## JEQ12_000901 (Protein S100) in Ovis aries

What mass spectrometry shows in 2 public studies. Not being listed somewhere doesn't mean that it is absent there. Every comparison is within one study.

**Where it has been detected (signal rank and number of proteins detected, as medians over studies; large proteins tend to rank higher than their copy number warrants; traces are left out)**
  lymphatic muscle cells; #270 of 770 (1 study)

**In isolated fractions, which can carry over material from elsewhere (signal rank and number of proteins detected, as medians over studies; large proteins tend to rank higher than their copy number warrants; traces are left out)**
  amniotic epithelial cells, microvesicle-depleted culture medium; #360 of 2100 (1 study)
  amniotic epithelial cells, culture medium; #380 of 2400 (1 study)